Title: Haloferax volcanii proteins co-immunoprecipitated with LonB protease after in vivo formaldehyde crosslinking

Haloferax volcanii, a salt-loving archaeon, relies on the membrane-bound Lon protease LonB, an essential enzyme involved in regulating cell shape and pigment synthesis. Wild-type H26 cells were fixed with formaldehyde, which forms short crosslinks between nearby proteins, before LonB was pulled down with a specific antibody. An antibody against an unrelated protein, Nep, served as the background control.

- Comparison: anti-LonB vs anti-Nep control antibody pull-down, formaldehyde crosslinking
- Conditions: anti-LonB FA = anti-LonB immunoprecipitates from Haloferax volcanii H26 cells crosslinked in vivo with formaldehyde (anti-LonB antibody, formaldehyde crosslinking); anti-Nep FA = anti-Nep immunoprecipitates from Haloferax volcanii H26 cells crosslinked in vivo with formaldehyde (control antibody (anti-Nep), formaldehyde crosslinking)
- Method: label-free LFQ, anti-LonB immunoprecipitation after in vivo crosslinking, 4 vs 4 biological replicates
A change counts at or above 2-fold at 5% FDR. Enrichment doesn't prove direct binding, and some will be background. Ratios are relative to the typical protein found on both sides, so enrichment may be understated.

Of 115 proteins tested, 18 were enriched.

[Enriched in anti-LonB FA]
Gene or accession	Description	Factor	Same direction in	q
HVO_0783	ATP-dependent protease La	250x	4/4	8e-10
HVO_1705	ABC-type transport system periplasmic substrate-binding protein (probable substrate iron-III)	31x	4/4	3e-05
HVO_2367	arNOG05179 family protein (DUF87-related AAA-type ATPase)	29x	4/4	3e-05
HVO_2380	AAA-type ATPase (CDC48 subfamily)	7.1x	4/4	0.0002
atpB	A-type ATP synthase subunit B	6.1x	4/4	0.0003
HVO_1273	inosine-5-monophosphate dehydrogenase	5.2x	4/4	0.001
HVO_2452	ribonucleoside-diphosphate reductase, adenosylcobalamin-dependent	3.5x	4/4	0.04
HVO_0812	phosphoenolpyruvate synthase	3.2x	4/4	0.01
HVO_1508	acetolactate synthase large subunit	2.3x	4/4	0.04

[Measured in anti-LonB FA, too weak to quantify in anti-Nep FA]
Gene or accession	Description	Replicates detected
rad50	DNA double-strand break repair Rad50 ATPase	4/4
HVO_2900	fumarate hydratase	4/4
HVO_1062	phosphopantothenoylcysteine decarboxylase / phosphopantothenate--cysteine ligase	4/4
HVO_0836	probable M28 family peptidase (homolog to aminopeptidase YwaD)	4/4
pan1	Proteasome-activating nucleotidase 1	4/4
HVO_2759	peptidase M42 family protein	4/4
HVO_0644	2-isopropylmalate synthase / (R)-citramalate synthase	4/4
HVO_1760	ABC-type transport system ATP-binding protein (probable substrate iron-III)	4/4
HVO_0049	argininosuccinate synthase	4/4

The bait LonB dominates the enriched set, followed by an ABC transporter substrate-binding protein and a DUF87-related AAA-type ATPase. Other AAA+ proteins recur, such as the CDC48-type ATPase and the proteasome-activating nucleotidase PAN1, together with the DNA repair ATPase Rad50 and metabolic enzymes like IMP dehydrogenase. Formaldehyde links proteins that are merely close together, so these partners may be substrates, neighbours in the membrane or indirect associations.